# PE O-18:1_16:0

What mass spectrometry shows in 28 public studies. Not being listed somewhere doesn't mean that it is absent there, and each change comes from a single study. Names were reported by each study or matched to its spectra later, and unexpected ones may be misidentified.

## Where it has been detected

- MIA PaCa-2 cells (Homo sapiens) [2 studies]
- PANC-1 cells (Homo sapiens) [2 studies]
- 1771 cells (Canis lupus familiaris) [1 study]
- Abram cells (Canis lupus familiaris) [1 study]
- Angus cells (Canis lupus familiaris) [1 study]
- Bliley cells (Canis lupus familiaris) [1 study]
- C2 cells (Canis lupus familiaris) [1 study]
- CML10C2 cells (Canis lupus familiaris) [1 study]
- CML6M cells (Canis lupus familiaris) [1 study]
- CMT12 cells (Canis lupus familiaris) [1 study]
- CMT27 cells (Canis lupus familiaris) [1 study]
- CTAC cells (Canis lupus familiaris) [1 study]
- D17 cells (Canis lupus familiaris) [1 study]
- DH82 cells (Canis lupus familiaris) [1 study]
- Den-HSA cells (Canis lupus familiaris) [1 study]
- Gracie cells (Canis lupus familiaris) [1 study]
- HMPOS cells (Canis lupus familiaris) [1 study]
- Jones cells (Canis lupus familiaris) [1 study]
- Moresco cells (Canis lupus familiaris) [1 study]
- OS24 cells (Canis lupus familiaris) [1 study]
- OSA8 cells (Canis lupus familiaris) [1 study]
- PARKS cells (Canis lupus familiaris) [1 study]
- SB cells (Canis lupus familiaris) [1 study]
- Tyler1 cells (Canis lupus familiaris) [1 study]
- Tyler2 cells (Canis lupus familiaris) [1 study]
- skeletal muscle (Danio rerio) [1 study]
- whole body (Haemonchus contortus) [1 study]
- K562 cells (Homo sapiens) [1 study]
- tongue (Homo sapiens) [1 study]
- blood plasma (Homo sapiens) [1 study]
- A549 cells (Homo sapiens) [1 study]
- A549 cells (Homo sapiens with Rickettsia parkeri) [1 study]
- HCT116 spheroids (Homo sapiens) [1 study]
- HT-29 spheroids (Homo sapiens) [1 study]
- blood (Homo sapiens) [1 study]
- RCC4 cells (Homo sapiens) [1 study]
- dorsolateral prefrontal cortex (Homo sapiens) [1 study]
- brain (Mus musculus) [1 study]
- brown adipose tissue (Mus musculus) [1 study]
- eye (Mus musculus) [1 study]
- skeletal muscle (Mus musculus) [1 study]
- small intestine (Mus musculus) [1 study]
- retina (Mus musculus) [1 study]
- lung airways (Mus musculus) [1 study]
- adipose tissue (Mus musculus) [1 study]
- liver (Mus musculus) [1 study]
- heart (Mus musculus) [1 study]
- bone marrow myeloid cells (Mus musculus) [1 study]
- bone marrow-derived macrophages (Mus musculus) [1 study]
- blood serum (Rattus norvegicus) [1 study]
- gastrocnemius muscle (Rattus norvegicus) [1 study]
- heart (Rattus norvegicus) [1 study]
- kidney (Rattus norvegicus) [1 study]
- lung (Rattus norvegicus) [1 study]
- brown adipose tissue (Rattus norvegicus) [1 study]
- blood plasma (Rattus norvegicus) [1 study]
- optic tectum (Xenopus laevis) [1 study]

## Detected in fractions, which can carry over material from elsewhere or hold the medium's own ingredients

- skeletal muscle, mitochondria (Mus musculus) [1 study]

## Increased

- human HCT 116 colon carcinoma cells | outer layer of 3D spheroid vs 2D monolayer | 2.3× (n=4)

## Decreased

- bone marrow-derived macrophages from mice | LPS plus IFNγ vs untreated | 9.7× (n=4)
- human HCT 116 colorectal cancer spheroids | cerulenin (IC50, 48 h) vs control | 1.9× (n=5)